MSL1 (Male-specific lethal 1 homolog) in Homo sapiens

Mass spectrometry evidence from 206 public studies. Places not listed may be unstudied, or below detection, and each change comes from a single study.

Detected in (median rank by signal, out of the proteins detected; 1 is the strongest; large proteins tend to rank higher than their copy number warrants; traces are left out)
  transplanted colon organoids | no. 1200 of 4700 (1 study)
  colon goblet cells | no. 1600 of 6800 (1 study)
  pancreas | no. 1600 of 6200 (1 study)
  CD8+ T cells | no. 1000 of 2100 (1 study)
  colon organoids | no. 2000 of 7500 (1 study)
  OCI-AML2 cells | no. 1700 of 4400 (1 study)
  CD34+ bone marrow cells | no. 1900 of 4100 (1 study)
  MOLT-4 cells | no. 2300 of 5000 (1 study)
  RCC4 cells | no. 2900 of 6300 (1 study)
  Flp-In T-REx 293 cells | no. 3300 of 8300 (1 study)
  Calu-3 cells | no. 3200 of 7400 (2 studies, 2800 to 3700)
  COR-L24 cells | no. 3400 of 8500 (1 study)
  Ramos cells | no. 3100 of 6800 (1 study)
  head and neck squamous cell carcinoma tumor | no. 3600 of 9200 (1 study)
  HMC3 cells | no. 3400 of 8100 (2 studies, 3200 to 3600)
  OV231 cells | no. 3400 of 7200 (1 study)
  22Rv1 cells | no. 3200 of 6000 (3 studies, 2700 to 4100)
  iPSC-derived neural cells | no. 3800 of 8300 (1 study)
  D283 Med cells | no. 4100 of 9600 (1 study)
  MM.1S cells | no. 3700 of 7600 (2 studies, 2000 to 5400)
  NCI-H929 cells | no. 4100 of 8500 (1 study)
  Kasumi-1 cells | no. 3000 of 4500 (1 study)
  KCNR cells | no. 4200 of 8700 (1 study)
  blood neutrophils | no. 3000 of 4500 (3 studies, 780 to 3100)
  Calu-3 cells (Homo sapiens with Severe acute respiratory syndrome coronavirus 2) | no. 3900 of 7400 (3 studies, 3300 to 4600)
  EGI-1 cells | no. 3500 of 5800 (1 study)
  Merkel cell carcinoma xenograft tumor (Homo sapiens with Mus musculus) | no. 4700 of 11000 (1 study)
  leukemic stem/progenitor cells | no. 4000 of 7800 (1 study)
  Caco-2 cells | no. 3900 of 7400 (1 study)
  Caco-2 cells (Homo sapiens with Severe acute respiratory syndrome coronavirus 2) | no. 4000 of 7400 (1 study)
  pancreatic neuroendocrine neoplasm | no. 3900 of 7000 (1 study)
  skin tumor | no. 3700 of 6500 (1 study)
  neurons | no. 3500 of 5800 (1 study)
  neural progenitor cells | no. 4000 of 7300 (3 studies, 3600 to 4600)
  HEL cells | no. 3500 of 5500 (1 study)
  AML blasts | no. 3600 of 5800 (2 studies, 3300 to 3900)
  LP-1 cells | no. 4300 of 8100 (1 study)
  mobilized peripheral blood CD34+ cells | no. 4300 of 8300 (1 study)
  CD34+ hematopoietic stem/progenitor cells | no. 4000 of 7000 (1 study)
  fibroblasts | no. 3800 of 6100 (2 studies, 2500 to 5000)
  OVCAR-8 cells | no. 3900 of 6600 (1 study)
  HMy2.C1R cells | no. 4200 of 7700 (1 study)
  HAP1 cells | no. 4300 of 8000 (4 studies, 3600 to 5800)
  TT cells | no. 4400 of 8100 (1 study)
  double-positive cells | no. 3700 of 5800 (1 study)
  intestinal organoid monolayers (Homo sapiens with microbial community) | no. 3900 of 6300 (1 study)
  NALM-6 cells | no. 4400 of 8100 (1 study)
  iPSC-derived cardiomyocytes | no. 5100 of 11000 (1 study)
  MAST109 cells | no. 4600 of 8700 (1 study)
  SH-SY5Y cells | no. 4700 of 9400 (3 studies, 4500 to 6000)
  induced neurons | no. 4300 of 7800 (2 studies, 2900 to 5700)
  SW620 cells | no. 4000 of 6500 (1 study)
  JJN-3 cells | no. 4500 of 8400 (1 study)
  CD4+ T cells | no. 4300 of 7700 (2 studies, 4200 to 4400)
  Jurkat cells | no. 4400 of 8100 (4 studies, 2300 to 5100)
  THP-1 macrophages | no. 3800 of 5900 (2 studies, 2700 to 4900)
  prostate cancer cells | no. 4900 of 9600 (1 study)
  Mast97 cells | no. 4700 of 8700 (1 study)
  OVCAR-3 cells | no. 4300 of 7300 (1 study)
  OPM-2 cells | no. 4500 of 8100 (1 study)
  liver metastasis | no. 4200 of 7000 (1 study)
  Flp-In 293 cells | no. 4400 of 7700 (1 study)
  cerebral organoids | no. 4200 of 6800 (3 studies, 4100 to 4300)
  iPSC-derived dopaminergic neurons | no. 4800 of 8800 (1 study)
  cultured breast cell line | no. 4300 of 6900 (1 study)
  HEK293T cells | no. 4400 of 7300 (9 studies, middle half 3900 to 4800)
  1321N1 cells | no. 5400 of 11000 (1 study)
  MIA PaCa-2 cells | no. 4600 of 7800 (2 studies, 4300 to 4800)
  intestinal organoid monolayers | no. 4200 of 6300 (1 study)
  VCaP cells | no. 4400 of 7100 (1 study)
  KYSE-270 cells | no. 4800 of 8300 (1 study)
  AML cells | no. 4100 of 6000 (1 study)
  SK-N-BE(2) cells | no. 4400 of 6800 (2 studies, 3700 to 5000)
  K029A cells | no. 4400 of 6600 (1 study)
  SW480 cells | no. 4600 of 7200 (2 studies, 3700 to 5400)
  Huh7 cells | no. 5300 of 9800 (3 studies, 220 to 6000)
  embryoid bodies | no. 5300 of 9500 (1 study)
  RC-K8 cells | no. 4800 of 7800 (1 study)
  iPSC-derived neurons | no. 4900 of 8200 (2 studies, 4400 to 5400)
  LM2 cells | no. 4600 of 7100 (1 study)
  HCT116 cells | no. 5100 of 8700 (5 studies, 3500 to 6000)
  iPSC-derived neuronal cells | no. 4800 of 7600 (1 study)
  HT-1080 cells | no. 5100 of 8900 (1 study)
  SEM cells | no. 4900 of 8100 (1 study)
  iPSC-derived retinal pigment epithelium | no. 4800 of 7600 (1 study)
  LNCaP cells | no. 4400 of 6300 (1 study)
  MCF-7 cells | no. 4800 of 7400 (5 studies, 2300 to 5700)
  LPS141 cells | no. 4500 of 6600 (1 study)
  DAOY cells | no. 4600 of 7000 (1 study)
  SUM159PT cells | no. 4400 of 6400 (1 study)
  OV81.2 cells | no. 4700 of 7200 (1 study)
  HEK293 cells | no. 5000 of 8200 (12 studies, middle half 4700 to 5700)
  embryonic stem cells | no. 5400 of 9300 (2 studies, 4700 to 6100)
  T-ALL cells | no. 4800 of 7500 (1 study)
  THP-1 cells | no. 4600 of 6700 (2 studies, 4500 to 4700)
  PANC-1 cells | no. 5000 of 7800 (1 study)
  NCI-H1568 cells | no. 4800 of 7200 (1 study)
  MFM223 and MDA-MB-231 cells | no. 4700 of 6900 (1 study)
  MD55A3 cells | no. 5000 of 7700 (1 study)
  HepG2 cells | no. 4700 of 6700 (3 studies, 3400 to 6400)
  K562 cells | no. 5200 of 8100 (3 studies, 4800 to 5300)
  EBC-1 cells | no. 4800 of 7100 (1 study)
  Ishikawa cells | no. 4700 of 6800 (1 study)
  T-REx-293 cells | no. 5400 of 8900 (1 study)
  U2OS cells | no. 5100 of 8000 (5 studies, 4500 to 6500)
  LS180 cells | no. 6000 of 11000 (1 study)
  induced pluripotent stem cells | no. 5200 of 8100 (5 studies, 4300 to 5700)
  SW1463 cells | no. 5400 of 8600 (1 study)
  BT-549 cells | no. 5000 of 7500 (1 study)
  THP-1 macrophages (Homo sapiens with Vaccinia virus) | no. 5000 of 7200 (1 study)
  HEK293 Flp-In cells | no. 5400 of 8400 (1 study)
  cancer cell lines | no. 5000 of 7300 (1 study)
  hESC-derived organoids | no. 5000 of 7200 (1 study)
  A375 cells | no. 5200 of 7900 (2 studies, 4500 to 5900)
  medulloblastoma | no. 5000 of 7200 (1 study)
  SU.86.86 cells | no. 5300 of 7900 (1 study)
  A549 cells (Homo sapiens with Influenza A virus) | no. 5600 of 8800 (2 studies, 5100 to 6000)
  lentoid bodies | no. 5700 of 8700 (1 study)
  BT-20 cells | no. 5500 of 8100 (1 study)
  A549 cells | no. 5600 of 8100 (4 studies, 4000 to 5900)
  foreskin fibroblasts | no. 6000 of 9000 (1 study)
  lymphoma cell lines | no. 6100 of 9100 (1 study)
  PSN1 cells | no. 6200 of 8900 (1 study)
  colorectal tumor | no. 6800 of 10000 (1 study)
  SK-MEL-28 cells | no. 7200 of 11000 (1 study)

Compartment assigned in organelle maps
  nucleus | NCI-H1975 cells, NCI-H2009 cells, NCI-H727 cells, HEK293 cells, iNeurons
  high-density nucleosol, including ribosome | HCC827 cells, MCF7 cells, NCI-H322 cells, U251 cells
  chromatin | U2OS cells

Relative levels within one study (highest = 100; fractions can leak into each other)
  haematopoietic and lymphoid cancer cell lines 100, autonomic ganglia cancer cell lines 89, bone cancer cell lines 86, upper aerodigestive tract cancer cell lines 81, down to thyroid cancer cells 33
  SK-BR-3 cells 100, HCC1569 cells 57, LCC2 cells 54, MCF7 cells 52, down to BT-549 cells 37
  COR-L24 cells 100, TT cells 53, KYSE-270 cells 41, SU.86.86 cells 27
  Jurkat cells 100, CAL-33 cells 83, SK-N-AS cells 67, HEK293T cells 50
  fractions of neural stem cells: nucleus 100, whole 19, cytosol 6

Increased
  PeS-9 (4 µM, 48 h) vs DMSO vehicle [human 22Rv1 prostate cancer cells]: 1.7× (n=3)
  DZNep vs vehicle, mock-infected [human A549-ACE2 cells]: quantified only in mock DZNep (n=4)
  embryoid bodies vs iPSCs [embryoid bodies differentiated from human hi12 iPSCs vs human hi12 induced pluripotent stem cells]: 1.8× (n=3)
  chronic heat stress 39 °C for 1 day vs 37 °C, wild type [human HEK293T cells]: 1.5× (n=3)
  day 4 vs day 0 of neuronal differentiation [H9 human embryonic stem cells differentiating into induced neurons by NGN2 induction]: 1.4× (n=2)
  day 6 vs day 0 of neuronal differentiation [H9 human embryonic stem cells differentiating into induced neurons by NGN2 induction]: 1.4× (n=2)
  day 8 vs day 0 of neuronal differentiation [H9 human embryonic stem cells differentiating into induced neurons by NGN2 induction]: 1.3× (n=2)
  day 10 vs day 0 of neuronal differentiation [H9 human embryonic stem cells differentiating into induced neurons by NGN2 induction]: 1.3× (n=2)
  iPSC 201B7 vs parental dermal fibroblasts [human induced pluripotent stem cells 201B7 vs human dermal fibroblasts HDF1388 in culture]: 2.6× (n=3)
  day 7 of neuronal differentiation vs undifferentiated iPSCs [human KOLF2.1J iPSCs differentiated into neurons in culture]: 1.7× (n=5)
  day 21 of neuronal differentiation vs undifferentiated iPSCs [human KOLF2.1J iPSCs differentiated into neurons in culture]: 2.3× (n=5)
  activation for 6 h vs unstimulated [human Jurkat T cells]: 1.5× (n=3)
  large cell neuroendocrine carcinoma vs adenocarcinoma [early-stage non-small cell lung cancer tumours]: 1.4× (n=10)
  25% cell-free amniotic fluid vs none, both with TGFb [human LX2 hepatic stellate cells]: 1.6× (n=3)
  LPS (100 ng/ml, 4 h) vs unstimulated [CD14+ monocytes purified from human peripheral blood and cultured 4 h in RPMI with 5% FCS]: 3.2× (n=5)

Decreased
  6 Gy irradiation (48 h) vs untreated, in PBRM1 knockout cells [human 1BR3-hTERT immortalized fibroblasts]: 1.5× (n=2)
  EBV infection (4 days) vs uninfected [primary B cells isolated from human peripheral blood and cultured]: 1.4× (n=3)
  EBV infection (7 days) vs uninfected [primary B cells isolated from human peripheral blood and cultured]: 1.4× (n=3)
  EBV infection (14 days) vs uninfected [primary B cells isolated from human peripheral blood and cultured]: 1.6× (n=3)
  SARS-CoV-2 infection (24 h) vs mock [human Calu-3 cells]: 1.3× (n=3)
  covalent PIN1 inhibitor CL41 vs DMSO [cultured human cells]: 1.4× (n=2)
  covalent PIN1 inhibitor CL71 vs DMSO [cultured human cells]: 1.4× (n=2)
  venetoclax-azacitidine resistant subline vs parental [human HL-60 acute myeloid leukemia cells]: 2.1× (n=4)
  replicative senescent vs proliferative, both ATP-supplemented [NP-40-insoluble fraction of human IMR90 lung fibroblasts]: 1.6× (n=4)
  Inflachromene (5 days) vs untreated [proliferative early-passage human IMR90 lung fibroblasts]: 2× (n=3)
  serum starvation (0.01% FBS, 1 day) vs complete medium [proliferative early-passage human IMR90 lung fibroblasts]: 1.8× (n=3)
  day 7 of neuronal induction vs undifferentiated iPSCs [human iPSC-derived cells carrying doxycycline-inducible NGN2, cultured feeder-free]: 1.7× (n=3)
  day 14 of neuronal induction vs undifferentiated iPSCs [human iPSC-derived cells carrying doxycycline-inducible NGN2, cultured feeder-free]: 1.8× (n=3)
  day 60 vs day 5 of maturation, cTnC D65A mutant [human iPSC-derived cardiomyocytes]: quantified only in D65A day 5 (n=3)
  day 17 of differentiation vs day 0 [human induced pluripotent stem cells differentiated into keratinocytes in culture]: 2.3× (n=5)
  heat shock (1 h recovery) vs mock shock [NP-40-soluble proteins of human K562 cells]: 1.7× (n=3)
  imatinib-resistant ImR vs parental K562, both drug-free [human K562 chronic myeloid leukemia cells and their imatinib-resistant derivative ImR]: 1.5× (n=4)
  palbociclib (7 days) vs DMSO, in serum-containing medium [human MDA-MB-231 breast cancer cells]: 1.5× (n=2)
  palbociclib (7 days) vs DMSO, serum-free medium for the last 24 h [human MDA-MB-231 breast cancer cells]: 1.5× (n=3)
  day 18 vs day 0 of neuronal induction, 2D culture [human ReNcell neural stem cells differentiated into neurons]: 1.8× (n=2)
  10 µM TBBPA vs DMSO (8 days) [in vitro differentiated human SGBS adipocytes]: quantified only in DMSO 8 days (n=4)
  10 µM TCBPA vs DMSO (8 days) [in vitro differentiated human SGBS adipocytes]: 1.8× (n=4)

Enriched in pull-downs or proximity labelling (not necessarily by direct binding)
  PLK1-3HA pull-down vs control pull-down [anti-HA pull-downs from human cultured cells arrested in mitosis with nocodazole and treated with BI-2536]: 15× (n=6)
  BirA*-ALKBH5 pull-down vs BirA* alone [streptavidin BioID pull-downs from human HEK293 T-REx Flp-In cells]: quantified only in ALKBH5 bait (n=3)
  tLT330-BirA*Flag pull-down vs BirA*Flag alone [streptavidin pull-downs from human HEK293 cells]: 3.3× (n=3)
  MOF WT pull-down vs empty vector [anti-HA pull-downs from human HEK293F cells transfected with MOF constructs]: quantified only in MOF WT (n=3)
  MOF 3KR pull-down vs empty vector [anti-HA pull-downs from human HEK293F cells transfected with MOF constructs]: quantified only in MOF 3KR (n=3)
  TTP zinc-finger mutant-APEX2 pull-down vs GFP-APEX2 control [streptavidin pull-downs of APEX2-labelled proteins from doxycycline-induced human HEK293T cells expressing APEX2 fusion constructs]: 2.9× (n=3)
  anti-AAK1 IP from wild-type vs AAK1 knockout cells [anti-AAK1 immunoprecipitates from human hTERT RPE1 cells]: 5.4× (n=4)
  EZH2 ProtA-TurboID vs IgG control, after DMSO [human NCI-H69 small cell lung cancer cells]: 2.5× (n=3)
  FLAG-KAT8 pull-down vs parental cells without tag [anti-FLAG pull-downs from human THP1 cells]: 49× (n=4)
  TurboID-TAp53β pull-down vs TurboID alone [streptavidin pull-downs from human U2OS Flp-In T-REx cells expressing TurboID fusions, induced with tetracycline for 24 h]: quantified only in TAp53β (n=3)
  TurboID-Δ133p53α pull-down vs TurboID alone [streptavidin pull-downs from human U2OS Flp-In T-REx cells expressing TurboID fusions, induced with tetracycline for 24 h]: quantified only in Δ133p53α (n=3)
  TurboID-Δ133p53β pull-down vs TurboID alone [streptavidin pull-downs from human U2OS Flp-In T-REx cells expressing TurboID fusions, induced with tetracycline for 24 h]: quantified only in Δ133p53β (n=3)
  TurboID-Δ40p53α pull-down vs TurboID alone [streptavidin pull-downs from human U2OS Flp-In T-REx cells expressing TurboID fusions, induced with tetracycline for 24 h]: quantified only in Δ40p53α (n=3)
  H3K9me3-targeted ProtA-Turbo vs IgG-targeted control [streptavidin pull-downs after antibody-targeted ProtA-Turbo biotinylation in human U937 cells]: quantified only in H3K9me3 targeted (n=3)

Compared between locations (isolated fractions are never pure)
  nucleus vs cytosol, resting cells [Homo sapiens CD4+ T cells]: 6.1× higher (n=3)
  nuclear vs cytoplasmic fraction, mock-infected [Homo sapiens foreskin fibroblasts]: 3.9× lower (n=3)
  nuclear fraction vs cytoplasmic fraction [Homo sapiens HEK293F cells]: quantified only in nucleus input (n=4)
  nucleus vs whole cell input [human neural stem cells]: 5.1× higher (n=4)
  nucleus vs cytosol [human neural stem cells]: 16× higher (n=4)
  PC3 vs 22RV1 cells, both vehicle controls in full medium [Homo sapiens]: 2.4× lower (n=2)

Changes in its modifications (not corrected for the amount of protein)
  K130 acetylation (Q68DK7): HDAC3 knockout with catalytically inactive HDAC3 vs wild type [human HAP1 cells]: 1.3× higher (n=3)
  K353 acetylation (Q68DK7): MS-275 (3 µM, 24 h) vs untreated [human HAP1 cells]: 1.6× higher (n=3)
  K353 acetylation (Q68DK7): HDAC3 knockout with catalytically inactive HDAC3 vs wild type [human HAP1 cells]: 1.3× higher (n=3)
  K405 acetylation (Q68DK7): MS-275 (3 µM, 24 h) vs untreated [human HAP1 cells]: 1.4× higher (n=3)
  S126 phosphorylation (Q68DK7): hypoxia and glucose deprivation vs normoxia and glucose-replete [human 5637 bladder cancer cells]: 2.2× lower (n=3)
  S126 phosphorylation (Q68DK7): 30 min anti-IgM stimulation vs unstimulated, both with DMSO solvent [human BL-2 Burkitt lymphoma cells]: 1.5× lower (n=2)
  S126 phosphorylation (Q68DK7): 10% serum (10 min) vs untreated [human cardiac myocytes (HCM) in culture]: 2.1× lower (n=4)
  S126 phosphorylation (Q68DK7): MRTX1257 (24 h) vs DMSO [human NCI-H358 lung cancer cells]: 1.4× lower (n=4)
  S126 phosphorylation (Q68DK7): 10% serum (10 min) vs untreated [human HaCaT cells]: 1.9× lower (n=4)
  S205 phosphorylation (Q68DK7): 10% serum (10 min) vs untreated [human cardiac myocytes (HCM) in culture]: 4.2× higher (n=4)
  S205 phosphorylation (Q68DK7): cisplatin for 24 h vs untreated, V5-CT45 cells [human OVCAR5 ovarian cancer cells]: 2.2× lower (n=4)
  S205 phosphorylation (Q68DK7): vvDD-IL2 vaccinia virus infection vs mock [human PANC-1 pancreatic carcinoma cells]: 1.4× lower (n=4)
  S205 phosphorylation (Q68DK7): DYRK1A(WT)-SFB overexpression vs parental [human RPE-1 retinal pigment epithelial cells]: 1.7× higher (n=4)
  S205 phosphorylation (Q68DK7): kinase-dead DYRK1A(K188R)-SFB vs wild-type DYRK1A-SFB overexpression [human RPE-1 retinal pigment epithelial cells]: 1.8× lower (n=4)
  S362 phosphorylation (Q68DK7): 10% serum (10 min) vs untreated [human HaCaT cells]: 2.5× lower (n=4)
  S362 phosphorylation (Q68DK7): activation for 6 h vs unstimulated [human Jurkat T cells]: 1.7× higher (n=3)
  S362 phosphorylation (Q68DK7): vvDD-IL2 vaccinia virus infection vs mock [human PANC-1 pancreatic carcinoma cells]: 1.3× lower (n=4)
  S401 phosphorylation (Q68DK7): 10% serum (10 min) vs untreated [human HaCaT cells]: 4.5× lower (n=4)
  S442 phosphorylation (Q68DK7): vvDD-IL2 vaccinia virus infection vs mock [human PANC-1 pancreatic carcinoma cells]: 1.4× lower (n=4)
  S442 phosphorylation (Q68DK7): LB-100 (4 µM, 12 h) vs untreated [human SW-480 colorectal adenocarcinoma cells]: 1.6× lower (n=4)
  S442 phosphorylation (Q68DK7): MRTX1257 (72 h) vs DMSO [human SW837 colorectal cancer cells]: 1.3× higher (n=4)
  S66 phosphorylation (Q68DK7): cisplatin for 24 h vs untreated, V5-CT45 cells [human OVCAR5 ovarian cancer cells]: 1.9× higher (n=4)
  T288 phosphorylation (Q68DK7): kinase-dead DYRK1A(K188R)-SFB vs wild-type DYRK1A-SFB overexpression [human RPE-1 retinal pigment epithelial cells]: 1.4× lower (n=4)
  T358 phosphorylation (Q68DK7): 10% serum (10 min) vs untreated [human DLD-1 cells]: 4.3× lower (n=4)
  T386 phosphorylation (Q68DK7): 30 min anti-IgM stimulation vs unstimulated, both with DMSO solvent [human BL-2 Burkitt lymphoma cells]: 2.3× lower (n=2)
  T386 phosphorylation (Q68DK7): MRTX1257 (24 h) vs DMSO [human NCI-H358 lung cancer cells]: 2.2× lower (n=4)
  T386 phosphorylation (Q68DK7): MRTX1257 (24 h) vs DMSO [human MIA PaCa-2 pancreatic cancer cells]: 2.3× lower (n=4)
  T386 phosphorylation (Q68DK7): LB-100 (4 µM, 12 h) vs untreated [human SW-480 colorectal adenocarcinoma cells]: 1.8× lower (n=4)
  T386 phosphorylation (Q68DK7): MRTX1257 (24 h) vs DMSO [human SW837 colorectal cancer cells]: 1.4× lower (n=4)
  T396 phosphorylation (Q68DK7): 30 min anti-IgM stimulation vs unstimulated, both with DMSO solvent [human BL-2 Burkitt lymphoma cells]: 1.3× lower (n=2)
  T396 phosphorylation (Q68DK7): copanlisib (24 h) vs vehicle control (24 h) [human pancreatic ductal adenocarcinoma cells]: 2.3× lower (n=3)
  T396 phosphorylation (Q68DK7): copanlisib plus subasumstat (24 h) vs vehicle control (24 h) [human pancreatic ductal adenocarcinoma cells]: 2× lower (n=3)
  T396 phosphorylation (Q68DK7): DYRK1A(WT)-SFB overexpression vs parental [human RPE-1 retinal pigment epithelial cells]: 2.2× lower (n=4)
  T396 phosphorylation (Q68DK7): kinase-dead DYRK1A(K188R)-SFB vs wild-type DYRK1A-SFB overexpression [human RPE-1 retinal pigment epithelial cells]: 2.4× higher (n=4)